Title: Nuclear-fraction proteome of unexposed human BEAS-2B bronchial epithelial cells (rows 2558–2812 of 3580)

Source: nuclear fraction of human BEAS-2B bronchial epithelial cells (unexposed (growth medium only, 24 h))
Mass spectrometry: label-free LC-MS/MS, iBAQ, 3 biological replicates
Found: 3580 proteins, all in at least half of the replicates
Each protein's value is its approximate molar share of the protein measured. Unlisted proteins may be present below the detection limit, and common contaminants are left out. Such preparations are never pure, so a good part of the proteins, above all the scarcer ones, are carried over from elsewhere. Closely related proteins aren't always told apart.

SKIC2 (Superkiller complex protein 2): 15 ppm, usual location: nucleus and cytoplasm; BTAF1 (TATA-binding protein-associated factor 172): 15 ppm, usual location: nucleus; VAPB (Vesicle-associated membrane protein-associated protein B/C): 15 ppm, usual location: endoplasmic reticulum; RTF1 (RNA polymerase-associated protein RTF1 homolog): 15 ppm, usual location: nucleus and nucleoplasm; MCRS1 (Microspherule protein 1): 15 ppm, usual location: nucleus and nucleolus; PKNOX1 (Homeobox protein PKNOX1): 15 ppm, detected in 2 of 3, usual location: nucleus; ARF5 (ADP-ribosylation factor 5): 15 ppm, usual location: Golgi and cytoplasm; ALG3 (Dol-P-Man:Man(5)GlcNAc(2)-PP-Dol alpha-1,3-mannosyltransferase): 15 ppm, usual location: endoplasmic reticulum; MPDZ (Multiple PDZ domain protein): 15 ppm, usual location: cell membrane and apical cell membrane; ZFC3H1 (Zinc finger C3H1 domain-containing protein): 15 ppm, usual location: nucleus; TP53BP2 (Apoptosis-stimulating of p53 protein 2): 15 ppm, usual location: cytoplasm and perinuclear region.
SLC27A4 (Long-chain fatty acid transport protein 4): 15 ppm, usual location: endoplasmic reticulum; PEX11B (Peroxisomal membrane protein 11B): 15 ppm, usual location: peroxisome; BARD1 (BRCA1-associated RING domain protein 1): 15 ppm, usual location: nucleus; BCL2L1 (Bcl-2-like protein 1): 15 ppm, usual location: mitochondrion and cytoplasmic vesicle; YEATS2 (YEATS domain-containing protein 2): 15 ppm, usual location: nucleus; SNRPA (U1 small nuclear ribonucleoprotein A): 15 ppm, detected in 2 of 3, usual location: nucleus; CHMP1A (Charged multivesicular body protein 1a): 15 ppm, usual location: cytoplasm and endosome membrane; MSL1 (Male-specific lethal 1 homolog): 14 ppm, usual location: nucleus and nucleoplasm; ABCC1 (Multidrug resistance-associated protein 1): 14 ppm, usual location: cell membrane and basolateral cell membrane; DTX3L (E3 ubiquitin-protein ligase DTX3L): 14 ppm, usual location: cytoplasm and nucleus; SLAIN2 (SLAIN motif-containing protein 2): 14 ppm, usual location: cytoplasm and cytoskeleton.
CUL5 (Cullin-5): 14 ppm, usual location: nucleus; LGMN (Legumain): 14 ppm, usual location: lysosome; IDI1 (Isopentenyl-diphosphate Delta-isomerase 1): 14 ppm, usual location: peroxisome; RPS6KA4 (Ribosomal protein S6 kinase alpha-4): 14 ppm, usual location: nucleus; NFS1 (Cysteine desulfurase): 14 ppm, usual location: mitochondrion and cytoplasm; CMPK1 (UMP-CMP kinase): 14 ppm, usual location: nucleus and cytoplasm; CDV3 (Protein CDV3 homolog): 14 ppm, usual location: cytoplasm; YKT6 (Synaptobrevin homolog YKT6): 14 ppm, usual location: cytoplasm and cytosol; TFAP4 (Transcription factor AP-4): 14 ppm, usual location: nucleus; CARS2 (Probable cysteine--tRNA ligase, mitochondrial): 14 ppm, detected in 2 of 3, usual location: mitochondrion; PPP2R5E (Serine/threonine-protein phosphatase 2A 56 kDa regulatory subunit epsilon isoform): 14 ppm, usual location: cytoplasm.
E2F6 (Transcription factor E2F6): 14 ppm, detected in 2 of 3, usual location: nucleus; TM9SF2 (Transmembrane 9 superfamily member 2): 14 ppm, usual location: endosome membrane and Golgi; PSMD7 (26S proteasome non-ATPase regulatory subunit 7): 14 ppm, detected in 2 of 3; SAR1A (Small COPII coat GTPase SAR1A): 14 ppm, usual location: endoplasmic reticulum and Golgi; ARHGDIB (Rho GDP-dissociation inhibitor 2): 14 ppm, detected in 2 of 3, usual location: cytoplasm and cytosol; GORASP2 (Golgi reassembly-stacking protein 2): 14 ppm, detected in 2 of 3, usual location: Golgi and endoplasmic reticulum; NIP7 (60S ribosome subunit biogenesis protein NIP7 homolog): 14 ppm, usual location: nucleus and nucleolus; PRKCI (Protein kinase C iota type): 14 ppm, usual location: cytoplasm and membrane; RWDD1 (RWD domain-containing protein 1): 14 ppm, detected in 2 of 3; SHOC2 (Leucine-rich repeat protein SHOC-2): 14 ppm, usual location: cytoplasm and nucleus; PPP3R1 (Calcineurin subunit B type 1): 14 ppm, usual location: cytoplasm and cytosol.
OGFOD3 (2-oxoglutarate and iron-dependent oxygenase domain-containing protein 3): 14 ppm, usual location: membrane; SPINDOC (Spindlin interactor and repressor of chromatin-binding protein): 14 ppm, usual location: nucleus and chromosome; CCNL1 (Cyclin-L1): 14 ppm, usual location: nucleus and nucleoplasm; GTPBP1 (GTP-binding protein 1): 14 ppm, usual location: cytoplasm; VPS11 (Vacuolar protein sorting-associated protein 11 homolog): 14 ppm, usual location: endosome and late endosome membrane; DNAJB4 (DnaJ homolog subfamily B member 4): 14 ppm, usual location: cytoplasm and cell membrane; RRP8 (Ribosomal RNA-processing protein 8): 14 ppm, usual location: nucleus and nucleolus; USP8 (Ubiquitin carboxyl-terminal hydrolase 8): 14 ppm, usual location: cytoplasm and nucleus; DST (Dystonin): 14 ppm, usual location: cytoplasm and cytoskeleton; SIRT7 (NAD-dependent protein deacetylase sirtuin-7): 14 ppm, detected in 2 of 3, usual location: nucleus and nucleolus; SETD2 (Histone-lysine N-methyltransferase SETD2): 14 ppm, usual location: nucleus and chromosome.
RNGTT (mRNA-capping enzyme): 14 ppm, usual location: nucleus; UBXN1 (UBX domain-containing protein 1): 14 ppm, usual location: cytoplasm; DIABLO (Diablo IAP-binding mitochondrial protein): 14 ppm, usual location: mitochondrion and cytoplasm; FMOD (Fibromodulin): 14 ppm, usual location: secreted and extracellular space; VPS33A (Vacuolar protein sorting-associated protein 33A): 13 ppm, usual location: cytoplasmic vesicle and late endosome membrane; XRCC4 (DNA repair protein XRCC4): 13 ppm, usual location: nucleus and chromosome; CASP7 (Caspase-7): 13 ppm, usual location: cytoplasm and cytosol; CAPN1 (Calpain-1 catalytic subunit): 13 ppm, usual location: cytoplasm and cell membrane; DNAJC5 (DnaJ homolog subfamily C member 5): 13 ppm, usual location: cytoplasm and cytosol; TMEM70 (Transmembrane protein 70, mitochondrial): 13 ppm, detected in 2 of 3, usual location: mitochondrion; VPS50 (Syndetin): 13 ppm, usual location: recycling endosome and membrane.
ACD (Adrenocortical dysplasia protein homolog): 13 ppm, detected in 2 of 3, usual location: nucleus and chromosome; ITPR3 (Inositol 1,4,5-trisphosphate-gated calcium channel ITPR3): 13 ppm, usual location: endoplasmic reticulum and cytoplasmic vesicle; ECI1 (Enoyl-CoA delta isomerase 1, mitochondrial): 13 ppm, usual location: mitochondrion; SCYL2 (SCY1-like protein 2): 13 ppm, usual location: cytoplasmic vesicle and clathrin-coated vesicle; ZNF622 (Cytoplasmic 60S subunit biogenesis factor ZNF622): 13 ppm, usual location: cytoplasm and nucleus; MRPS24 (Small ribosomal subunit protein uS3m): 13 ppm, detected in 2 of 3, usual location: mitochondrion; SMC6 (Structural maintenance of chromosomes protein 6): 13 ppm, usual location: nucleus and chromosome; TYMS (Thymidylate synthase): 13 ppm, detected in 2 of 3, usual location: nucleus and cytoplasm; CCDC43 (Coiled-coil domain-containing protein 43): 13 ppm, detected in 2 of 3; CIC (Protein capicua homolog): 13 ppm, usual location: nucleus; EI24 (Etoposide-induced protein 2.4 homolog): 13 ppm, detected in 2 of 3, usual location: nucleus and cytoplasm.
MACROH2A1 (Core histone macro-H2A.1): 13 ppm, usual location: nucleus and chromosome; CAD (Multifunctional protein CAD): 13 ppm, usual location: cytoplasm and nucleus; RIOX1 (Ribosomal oxygenase 1): 13 ppm, usual location: nucleus and nucleolus; RTL8A/RTL8B (Retrotransposon Gag-like protein 8A): 13 ppm, detected in 2 of 3; ORC6 (Origin recognition complex subunit 6): 13 ppm, detected in 2 of 3, usual location: nucleus; TARS2 (Threonine--tRNA ligase, mitochondrial): 13 ppm, usual location: mitochondrion; FOXK1 (Forkhead box protein K1): 13 ppm, usual location: nucleus and cytoplasm; ZBTB33 (Transcriptional regulator Kaiso): 13 ppm, usual location: nucleus and cytoplasm; ARHGEF7 (Rho guanine nucleotide exchange factor 7): 13 ppm, usual location: cell junction and focal adhesion; STRN3 (Striatin-3): 13 ppm, usual location: cytoplasm and membrane; TIA1 (Cytotoxic granule associated RNA binding protein TIA1): 13 ppm, usual location: nucleus and cytoplasm.
STX7 (Syntaxin-7): 13 ppm, detected in 2 of 3, usual location: early endosome membrane; CNDP2 (Cytosolic non-specific dipeptidase): 13 ppm, usual location: cytoplasm; MAPK3 (Mitogen-activated protein kinase 3): 13 ppm, usual location: cytoplasm and nucleus; PTPMT1 (Phosphatidylglycerophosphatase and protein-tyrosine phosphatase 1): 13 ppm, usual location: mitochondrion; TFCP2L1 (Transcription factor CP2-like protein 1): 13 ppm, usual location: nucleus; PI4KA (Phosphatidylinositol 4-kinase alpha): 13 ppm, usual location: cytoplasm and cell membrane; AFG2A (ATPase family gene 2 protein homolog A): 13 ppm, usual location: cytoplasm and mitochondrion; GTF2F2 (General transcription factor IIF subunit 2): 13 ppm, detected in 2 of 3, usual location: nucleus; SELENOT (Thioredoxin reductase-like selenoprotein T): 13 ppm, detected in 2 of 3, usual location: endoplasmic reticulum; METTL13 (eEF1A lysine and N-terminal methyltransferase): 13 ppm, usual location: cytoplasm and nucleus; ANKHD1 (Ankyrin repeat and KH domain-containing protein 1): 13 ppm, usual location: cytoplasm.
CHCHD3 (MICOS complex subunit MIC19): 13 ppm, detected in 2 of 3, usual location: mitochondrion and cytoplasm; ARFGAP1 (ADP-ribosylation factor GTPase-activating protein 1): 13 ppm, usual location: cytoplasm and Golgi; ERBIN (Erbin): 13 ppm, usual location: cell junction and hemidesmosome; LDLR (Low-density lipoprotein receptor): 13 ppm, usual location: cell membrane and membrane; OGFR (Opioid growth factor receptor): 13 ppm, usual location: cytoplasm and nucleus; CDC40 (Pre-mRNA-processing factor 17): 13 ppm, usual location: nucleus; PPP4R3A (Serine/threonine-protein phosphatase 4 regulatory subunit 3A): 13 ppm, detected in 2 of 3, usual location: cytoplasm and cytoskeleton; HS1BP3 (HCLS1-binding protein 3): 13 ppm, detected in 2 of 3; CEP170 (Centrosomal protein of 170 kDa): 13 ppm, usual location: cytoplasm and cytoskeleton; ZNF592 (Zinc finger protein 592): 12 ppm, usual location: nucleus; VASP (Vasodilator-stimulated phosphoprotein): 12 ppm, usual location: cytoplasm and cytoskeleton.
VEZF1 (Vascular endothelial zinc finger 1): 12 ppm, usual location: nucleus; CYFIP2 (Cytoplasmic FMR1-interacting protein 2): 12 ppm, usual location: cytoplasm and nucleus; HAUS3 (HAUS augmin-like complex subunit 3): 12 ppm, detected in 2 of 3, usual location: cytoplasm and cytoskeleton; UHRF2 (E3 ubiquitin-protein ligase UHRF2): 12 ppm, usual location: nucleus and chromosome; CEP131 (Centrosomal protein of 131 kDa): 12 ppm, usual location: cytoplasm and cytoskeleton; DCTN5 (Dynactin subunit 5): 12 ppm, detected in 2 of 3, usual location: cytoplasm and cytoskeleton; GIT1 (ARF GTPase-activating protein GIT1): 12 ppm, usual location: cytoplasm and synapse; ZNF512B (Zinc finger protein 512B): 12 ppm, usual location: nucleus; HARS2 (Histidine--tRNA ligase, mitochondrial): 12 ppm, usual location: mitochondrion; RAB8B (Ras-related protein Rab-8B): 12 ppm, usual location: cell membrane and cytoplasmic vesicle; AHDC1 (Transcription factor Gibbin): 12 ppm, usual location: nucleus and chromosome.
DTD1 (D-aminoacyl-tRNA deacylase 1): 12 ppm, usual location: nucleus and cytoplasm; CDC123 (Translation initiation factor eIF2 assembly protein): 12 ppm, usual location: cytoplasm; VPS45 (Vacuolar protein sorting-associated protein 45): 12 ppm, usual location: Golgi and endosome membrane; WASF1 (Actin-binding protein WASF1): 12 ppm, usual location: cytoplasm and cytoskeleton; SQLE (Squalene monooxygenase): 12 ppm, usual location: microsome membrane and endoplasmic reticulum; NUCB1 (Nucleobindin-1): 12 ppm, usual location: Golgi and cytoplasm; TAF5L (TAF5-like RNA polymerase II p300/CBP-associated factor-associated factor 65 kDa subunit 5L): 12 ppm, usual location: nucleus; CEP43 (Centrosomal protein 43): 12 ppm, usual location: cytoplasm and cytoskeleton; AJUBA (LIM domain-containing protein ajuba): 12 ppm, usual location: cytoplasm and cytoskeleton; RAI1 (Retinoic acid-induced protein 1): 12 ppm, usual location: cytoplasm and nucleus; IRF2BPL (Probable E3 ubiquitin-protein ligase IRF2BPL): 12 ppm, usual location: nucleus.
SEPHS1 (Selenide, water dikinase 1): 12 ppm, detected in 2 of 3, usual location: cell membrane and nucleus; UTP25 (U3 small nucleolar RNA-associated protein 25 homolog): 12 ppm, usual location: nucleus and nucleolus; TOP3A (DNA topoisomerase 3-alpha): 12 ppm, usual location: mitochondrion; PPP4R2 (Serine/threonine-protein phosphatase 4 regulatory subunit 2): 12 ppm, usual location: cytoplasm and cytoskeleton; AGPAT1 (1-acyl-sn-glycerol-3-phosphate acyltransferase alpha): 12 ppm, usual location: endoplasmic reticulum; UGP2 (UTP--glucose-1-phosphate uridylyltransferase): 12 ppm, usual location: cytoplasm; LIMCH1 (LIM and calponin homology domains-containing protein 1): 12 ppm, usual location: cytoplasm and cytoskeleton; ALDH1A3 (Retinaldehyde dehydrogenase 3): 12 ppm, usual location: cytoplasm; ZNF691 (Zinc finger protein 691): 12 ppm, detected in 2 of 3, usual location: nucleus; ARIH1 (E3 ubiquitin-protein ligase ARIH1): 12 ppm, usual location: cytoplasm and nucleus; ATXN1L (Ataxin-1-like): 12 ppm, usual location: nucleus and cell projection.
NEK7/NEK6 (Serine/threonine-protein kinase Nek7): 12 ppm, detected in 2 of 3, usual location: nucleus and cytoplasm; ZC3H18 (Zinc finger CCCH domain-containing protein 18): 12 ppm, usual location: nucleus; PUM3 (Pumilio homolog 3): 12 ppm, usual location: nucleus and nucleolus; RAE1 (mRNA export factor RAE1): 12 ppm, detected in 2 of 3, usual location: cytoplasm and nucleus; TOMM34 (Mitochondrial import receptor subunit TOM34): 12 ppm, detected in 2 of 3, usual location: cytoplasm and mitochondrion; ELL (RNA polymerase II elongation factor ELL): 12 ppm, usual location: nucleus and cajal body; DNAJC3 (DnaJ homolog subfamily C member 3): 12 ppm, usual location: endoplasmic reticulum; SMC1B (Structural maintenance of chromosomes protein 1B): 12 ppm, usual location: nucleus and chromosome; HUS1 (Checkpoint protein HUS1): 12 ppm, detected in 2 of 3, usual location: nucleus and cytoplasm; FKBP10 (Peptidyl-prolyl cis-trans isomerase FKBP10): 12 ppm, usual location: endoplasmic reticulum; FBXL12 (F-box/LRR-repeat protein 12): 12 ppm, detected in 2 of 3.
SLC25A17 (Peroxisomal membrane protein PMP34): 12 ppm, usual location: cytoplasm and peroxisome; PXK (PX domain-containing protein kinase-like protein): 12 ppm, usual location: cytoplasm and cell membrane; IDH3A (Isocitrate dehydrogenase [NAD] subunit alpha, mitochondrial): 12 ppm, usual location: mitochondrion; ADK (Adenosine kinase): 12 ppm, usual location: nucleus and cytoplasm; DIAPH3 (Protein diaphanous homolog 3): 11 ppm, usual location: cytoplasm and nucleus; PARD3 (Partitioning defective 3 homolog): 11 ppm, usual location: cytoplasm and endomembrane system; STX8 (Syntaxin-8): 11 ppm, usual location: membrane; GRHPR (Glyoxylate reductase/hydroxypyruvate reductase): 11 ppm; RAPH1 (Ras-associated and pleckstrin homology domains-containing protein 1): 11 ppm, usual location: cell membrane and cell projection; COMMD9 (COMM domain-containing protein 9): 11 ppm, usual location: nucleus and cytoplasmic vesicle; METTL14 (N(6)-adenosine-methyltransferase non-catalytic subunit METTL14): 11 ppm, usual location: nucleus.
ZEB1 (Zinc finger E-box-binding homeobox 1): 11 ppm, usual location: nucleus; ADAM10 (Disintegrin and metalloproteinase domain-containing protein 10): 11 ppm, usual location: cell membrane and Golgi; RECQL5 (ATP-dependent DNA helicase Q5): 11 ppm, usual location: nucleus and nucleoplasm; GRK6 (G protein-coupled receptor kinase 6): 11 ppm, usual location: membrane; SP4 (Transcription factor Sp4): 11 ppm, detected in 2 of 3, usual location: nucleus; SIPA1 (Signal-induced proliferation-associated protein 1): 11 ppm, usual location: nucleus and cytoplasm; METTL3 (N(6)-adenosine-methyltransferase catalytic subunit METTL3): 11 ppm, usual location: nucleus and cytoplasm; RFX5 (DNA-binding protein RFX5): 11 ppm, usual location: nucleus; GAPVD1 (GTPase-activating protein and VPS9 domain-containing protein 1): 11 ppm, usual location: membrane and endosome; MCCC2 (Methylcrotonoyl-CoA carboxylase beta chain, mitochondrial): 11 ppm, detected in 2 of 3, usual location: mitochondrion; EPHX1 (Epoxide hydrolase 1): 11 ppm, usual location: microsome membrane and endoplasmic reticulum.
COMMD1 (COMM domain-containing protein 1): 11 ppm, detected in 2 of 3, usual location: nucleus and cytoplasm; FBXO38 (F-box only protein 38): 11 ppm, usual location: cytoplasm and cytosol; KAT14 (Cysteine-rich protein 2-binding protein): 11 ppm, detected in 2 of 3, usual location: nucleus and cytoplasm; EMC7 (Endoplasmic reticulum membrane protein complex subunit 7): 11 ppm, detected in 2 of 3, usual location: endoplasmic reticulum; HSPA4L (Heat shock 70 kDa protein 4L): 11 ppm, usual location: cytoplasm and nucleus; RELA (Transcription factor p65): 11 ppm, detected in 2 of 3, usual location: nucleus and cytoplasm; MYO6 (Unconventional myosin-VI): 11 ppm, usual location: Golgi and nucleus; UPF3B (Regulator of nonsense transcripts 3B): 11 ppm, usual location: nucleus and cytoplasm; APTX (Aprataxin): 11 ppm, detected in 2 of 3, usual location: nucleus and nucleoplasm; QTRT1 (Queuine tRNA-ribosyltransferase catalytic subunit 1): 11 ppm, usual location: cytoplasm and mitochondrion; NRDE2 (Nuclear exosome regulator NRDE2): 11 ppm, detected in 2 of 3, usual location: nucleus and nucleolus.
SMAD5 (Mothers against decapentaplegic homolog 5): 11 ppm, usual location: cytoplasm and nucleus; CARM1 (Histone-arginine methyltransferase CARM1): 11 ppm, usual location: nucleus and cytoplasm; ING4 (Inhibitor of growth protein 4): 11 ppm, detected in 2 of 3, usual location: nucleus; SLK (STE20-like serine/threonine-protein kinase): 11 ppm, usual location: cytoplasm; WRAP53 (Telomerase Cajal body protein 1): 11 ppm, usual location: nucleus and cajal body; GLTP (Glycolipid transfer protein): 11 ppm, detected in 2 of 3, usual location: cytoplasm; WDR13 (WD repeat-containing protein 13): 11 ppm, detected in 2 of 3, usual location: nucleus; MTAP (S-methyl-5'-thioadenosine phosphorylase): 11 ppm, usual location: cytoplasm and nucleus; UCK2 (Uridine-cytidine kinase 2): 11 ppm; RMDN1 (Regulator of microtubule dynamics protein 1): 11 ppm, detected in 2 of 3, usual location: cytoplasm and cytoskeleton; RBM33 (RNA-binding protein 33): 11 ppm, usual location: nucleus and cytoplasm.
VPS4B (Vacuolar protein sorting-associated protein 4B): 11 ppm, usual location: late endosome membrane; ARL1 (ADP-ribosylation factor-like protein 1): 11 ppm, detected in 2 of 3, usual location: Golgi and membrane; PLCD3 (1-phosphatidylinositol 4,5-bisphosphate phosphodiesterase delta-3): 11 ppm, usual location: membrane and cytoplasm; POLE2 (DNA polymerase epsilon subunit 2): 11 ppm, usual location: nucleus; EME1 (Structure-specific endonuclease subunit EME1): 11 ppm, usual location: nucleus and nucleolus; TUBB3 (Tubulin beta-3 chain): 11 ppm, usual location: cytoplasm and cytoskeleton; CLPTM1L (Lipid scramblase CLPTM1L): 11 ppm, usual location: endoplasmic reticulum; RRAS2 (Ras-related protein R-Ras2): 11 ppm, usual location: cell membrane and Golgi; CCNH (Cyclin-H): 11 ppm, detected in 2 of 3, usual location: nucleus; EEFSEC (Selenocysteine-specific elongation factor): 11 ppm, usual location: cytoplasm and nucleus; GPATCH11 (G patch domain-containing protein 11): 11 ppm, usual location: chromosome and centromere.
PCGF6 (Polycomb group RING finger protein 6): 11 ppm, usual location: nucleus; ESRP2 (Epithelial splicing regulatory protein 2): 11 ppm, detected in 2 of 3, usual location: nucleus; NUBPL (Iron-sulfur cluster transfer protein NUBPL): 11 ppm, usual location: mitochondrion; MID1 (E3 ubiquitin-protein ligase Midline-1): 11 ppm, detected in 2 of 3, usual location: cytoplasm and cytoskeleton; CRYZL1 (Quinone oxidoreductase-like protein 1): 11 ppm, detected in 2 of 3, usual location: early endosome; CWC15 (Spliceosome-associated protein CWC15 homolog): 11 ppm, usual location: nucleus; MEPCE (7SK snRNA methylphosphate capping enzyme): 11 ppm, usual location: nucleus; MNAT1 (CDK-activating kinase assembly factor MAT1): 11 ppm, detected in 2 of 3, usual location: nucleus; ACTR8 (Actin-related protein 8): 11 ppm, usual location: nucleus and chromosome; CSNK1G3/CSNK1G2 (Casein kinase I isoform gamma-3): 11 ppm, detected in 2 of 3, usual location: cytoplasm; STRBP (Spermatid perinuclear RNA-binding protein): 10 ppm, usual location: cytoplasm.
GATAD1 (GATA zinc finger domain-containing protein 1): 10 ppm, detected in 2 of 3, usual location: nucleus; PDIA5 (Protein disulfide-isomerase A5): 10 ppm, detected in 2 of 3, usual location: endoplasmic reticulum; PAPOLG (Poly(A) polymerase gamma): 10 ppm, usual location: nucleus; POLE (DNA polymerase epsilon catalytic subunit A): 10 ppm, usual location: nucleus; SLFN5 (Schlafen family member 5): 10 ppm; URB1 (Nucleolar pre-ribosomal-associated protein 1): 10 ppm, usual location: nucleus and nucleolus; MRPS35 (Small ribosomal subunit protein mS35): 10 ppm, usual location: mitochondrion; ANXA7 (Annexin A7): 10 ppm; PLAA (Phospholipase A-2-activating protein): 10 ppm, usual location: nucleus and cytoplasm; STXBP3 (Syntaxin-binding protein 3): 10 ppm, detected in 2 of 3, usual location: cytoplasm and cytosol; TRMT61A (tRNA (adenine(58)-N(1))-methyltransferase catalytic subunit TRMT61A): 10 ppm, usual location: nucleus.
DPY19L1 (Protein C-mannosyl-transferase DPY19L1): 10 ppm, detected in 2 of 3, usual location: endoplasmic reticulum; TANC2 (Protein TANC2): 10 ppm, usual location: cell projection and dendritic spine; VPS39 (Vam6/Vps39-like protein): 10 ppm, usual location: cytoplasm and lysosome; EIF4ENIF1 (Eukaryotic translation initiation factor 4E transporter): 10 ppm, usual location: cytoplasm and p-body; SMG8 (Nonsense-mediated mRNA decay factor SMG8): 10 ppm; AIMP1 (Aminoacyl tRNA synthase complex-interacting multifunctional protein 1): 10 ppm, usual location: nucleus and cytoplasm; UBXN7 (UBX domain-containing protein 7): 10 ppm, usual location: nucleus; ANAPC2 (Anaphase-promoting complex subunit 2): 10 ppm; PIAS2 (E3 SUMO-protein ligase PIAS2): 10 ppm, detected in 2 of 3, usual location: nucleus and pml body; RSU1 (Ras suppressor protein 1): 10 ppm; FKBP15 (FK506-binding protein 15): 10 ppm, usual location: cytoplasm and cell projection.
DNAJC1 (DnaJ homolog subfamily C member 1): 10 ppm, usual location: endoplasmic reticulum and nucleus; BST2 (Bone marrow stromal antigen 2): 10 ppm, detected in 2 of 3, usual location: Golgi and cell membrane; RNASEH2A (Ribonuclease H2 subunit A): 10 ppm, detected in 2 of 3, usual location: nucleus; FAHD1 (Oxaloacetate tautomerase FAHD1, mitochondrial): 10 ppm, detected in 2 of 3, usual location: mitochondrion and cytoplasm; VPS51 (Vacuolar protein sorting-associated protein 51 homolog): 10 ppm, usual location: Golgi and recycling endosome; CWC25 (Pre-mRNA-splicing factor CWC25 homolog): 10 ppm, detected in 2 of 3, usual location: nucleus; RCOR3 (REST corepressor 3): 10 ppm, usual location: nucleus; NXN (Nucleoredoxin): 10 ppm, usual location: cytoplasm and cytosol; REPIN1 (DNA-binding protein REPIN1): 10 ppm, usual location: nucleus and cytoplasm; LTV1 (Protein LTV1 homolog): 10 ppm, detected in 2 of 3, usual location: cytoplasm; RAD23A (UV excision repair protein RAD23 homolog A): 10 ppm, detected in 2 of 3, usual location: nucleus.
PRPSAP1 (Phosphoribosyl pyrophosphate synthase-associated protein 1): 10 ppm; POLR3C (DNA-directed RNA polymerase III subunit RPC3): 9.9 ppm, usual location: nucleus.